# Rhodotorula toruloides cyn1 (Cyanate hydratase) [M7WNT1]

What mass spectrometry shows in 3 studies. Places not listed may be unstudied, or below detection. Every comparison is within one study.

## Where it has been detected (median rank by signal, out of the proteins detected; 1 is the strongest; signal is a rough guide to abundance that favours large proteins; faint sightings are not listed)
• cultured cells | no. 1300 of 3000 (2 studies, 1200 to 1400)

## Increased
• Rhodotorula toruloides CBS 14 cells grown in batch bioreactor cultures under nitrogen limitation | xylose vs glucose as sole carbon source | 6x (n=3)
• Rhodotorula toruloides CCT 7815 cells grown in batch bioreactors in chemically defined mineral medium | xylose vs glucose as carbon source, exponential phase | 23x (n=2)